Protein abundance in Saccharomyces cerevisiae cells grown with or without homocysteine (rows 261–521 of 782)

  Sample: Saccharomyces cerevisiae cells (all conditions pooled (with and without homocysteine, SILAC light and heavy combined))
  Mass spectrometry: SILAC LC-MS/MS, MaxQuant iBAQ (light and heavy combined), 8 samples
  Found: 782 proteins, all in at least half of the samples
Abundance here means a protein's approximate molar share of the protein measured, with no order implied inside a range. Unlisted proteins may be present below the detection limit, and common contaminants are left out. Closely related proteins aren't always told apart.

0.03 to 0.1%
  ALD4
  ATP14
  BFR1
  BMH2
  BNA1
  CAM1
  CPA2
  DYS1
  FRS1
  HTB2
  HYR1
  IDH2
  LAT1
  LPD1
  PFK1
  PGM2
  PMI40
  PYC2
  RDL1
  SBP1
  SOD2
  SPE3
  STF2
  TFS1
  THS1
  WWM1
  YKE2
  YLR257W
  ZWF1

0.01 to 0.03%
  ABP1
  ADE1
  ADE12
  ADE2
  ADE4
  ADE57
  ADE6
  ADH6
  APE2
  ARA1
  ARC15
  ARG8
  ARO1
  ASN2
  ATP1
  ATP2
  BAT2
  BDH1
  CAR1
  CCP1
  CHZ1
  CIR1
  CPA1
  CPR6
  CRP1
  CYC1
  DAK1
  ECM33
  EDE1
  ETR1
  FUM1
  GCY1
  GDI1
  GIM4
  GIS2
  GLN4
  GLO2
  GOR1
  GRE2
  GRE3
  GSP1/GSP2
  GVP36
  HAM1
  HCH1
  HHF1
  HIS7
  HRP1
  HSC82
  HSP31
  IDH1
  IDI1
  ILS1
  ILV6
  IMD4
  LAP3
  LEU4
  LIA1
  LSB1
  LSC1
  LSC2
  LSO2
  LYS1
  LYS21
  LYS9
  MAP1
  MCR1
  MDG1
  MET10
  MET22
  MET3
  MET5
  MGE1
  MNP1
  MRH1
  MXR1
  NHP2
  NHP6B
  NIT3
  NSP1
  PAA1
  PAN5
  PDB1
  PEP4
  PFY1
  PHO13
  PIL1
  PMA1/PMA2
  PRE8
  PRE9
  PST2
  RAD23
  RAS2
  RDL2
  RIB4
  RNR2
  RPE1
  RPL4B
  RPP0
  RRP14
  RTN1
  SAM4
  SBA1
  SEC53
  SHM1
  SIS1
  SNF7
  SNZ1
  SOL3
  SUI1
  SUI3
  SVL3
  TAE1
  THO1
  TIF3
  TIF5
  TMA17
  TMA22
  TRM112
  TRP2
  TY1B-DR4/TY1B-PL/TY1B-OL/…
  UGP1
  URA4
  VMA1
  WRS1
  YAR1
  YDJ1
  YEF3
  YHI9
  YHR020W
  YHR112C
  YMR099C
  YNK1
  YNL247W
  YPT1
  YSA1

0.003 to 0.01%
  ABP140
  ACO2
  ADE16
  ADE8
  AIM17
  ALD3
  APE1
  ARG5,6
  ARI1
  ASP1
  ATX1
  BGL2
  BNA3
  CAR2
  CBF1
  CDC37
  COR1
  CPS1
  CRN1
  CUE5
  DPH5
  DSK2
  EIS1
  ENT3
  FCY1
  FSH1
  GAD1
  GAS1
  GCV1
  GCV2
  GIM3
  GIM5
  GLO1
  GLR1
  GLT1
  GNA1
  GON7
  GRX5
  GUS1
  HMO1
  HRI1
  HTS1
  IGO1
  IMD2/IMD1
  KES1
  LYS4
  MAP2
  MES1
  MIA40
  MVD1
  NCL1
  NPT1
  NUP2
  PDX1
  PFD1
  PGM1
  POR1
  PRD1
  PRE10
  PRE4
  PRE5
  PST1
  PUB1
  PUP2
  PUT2
  QCR2
  RIB3
  RIB5
  RPA190
  RPC19
  SAC6
  SEC31
  SER3
  SKP1
  TCB3
  TEF4
  TFG2
  TMT1
  TPS3
  TRP3
  TRP5
  UBC9
  UGA1
  URA5
  VMA2
  VMA7
  YCP4
  YDR341C
  YER134C
  YER156C
  YGR130C
  YJL055W
  YKL069W
  YML079W
  YML131W
  YMR074C
  YPT7